== Pseudomonas aeruginosa Phenazine-1-carboxylate N-methyltransferase (phzM) ==

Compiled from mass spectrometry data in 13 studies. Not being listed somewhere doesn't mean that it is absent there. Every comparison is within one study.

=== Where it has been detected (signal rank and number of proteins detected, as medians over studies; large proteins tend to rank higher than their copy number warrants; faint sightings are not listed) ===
cultured cells: rank 370 of 3000 (9 studies, middle half 270 to 730)
cultured cells (Pseudomonas aeruginosa with Pseudomonas phage phiKZ): rank 1900 of 3000 (2 studies, 1900 to 2000)

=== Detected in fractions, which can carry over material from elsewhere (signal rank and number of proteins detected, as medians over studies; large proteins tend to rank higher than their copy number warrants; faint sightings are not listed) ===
cultured cells, membranes: rank 720 of 3600 (1 study)

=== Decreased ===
chlorhexidine-adapted strain vs parent strain, in 24 h biofilms of Pseudomonas aeruginosa clinical isolate (parent strain): 4.8x (n=3)
SsoPox W263I lactonase vs inactive SsoPox 5A8, in Pseudomonas aeruginosa PA14 cultures: 70x (n=4)
GcL lactonase vs inactive SsoPox 5A8, in Pseudomonas aeruginosa PA14 cultures: 7.4x (n=4)
SsoPox W263I plus GcL lactonases vs inactive SsoPox 5A8, in Pseudomonas aeruginosa PA14 cultures: 53x (n=4)
carbenicillin (4 h) vs untreated 4 h control, in Pseudomonas aeruginosa clinical isolate LESB58 grown in cation-adjusted Mueller-Hinton broth: 3.5x (n=4)
oxaborole-resistant mutant 11 vs wild type, in Pseudomonas aeruginosa cultured in LB medium to early stationary phase: 6.8x (n=4)